== CTHT_0021240 – 40S ribosomal protein S7, Chaetomium thermophilum ==

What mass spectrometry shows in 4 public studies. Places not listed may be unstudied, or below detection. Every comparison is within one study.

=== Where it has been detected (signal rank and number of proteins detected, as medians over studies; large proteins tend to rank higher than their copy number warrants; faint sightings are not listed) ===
cultured cells — #14 of 5000 (1 study)
mycelium — #900 of 3700 (1 study)

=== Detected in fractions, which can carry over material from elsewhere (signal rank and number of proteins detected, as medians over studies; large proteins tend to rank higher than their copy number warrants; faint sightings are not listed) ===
cultured cells, high-molecular-weight SEC fractions — #16 of 3000 (1 study)

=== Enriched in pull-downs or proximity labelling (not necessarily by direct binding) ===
Naa15 pull-down vs untagged wild-type control — IgG-Sepharose TAP pull-outs from mycelium of Chaetomium thermophilum — 4.4x (n=3)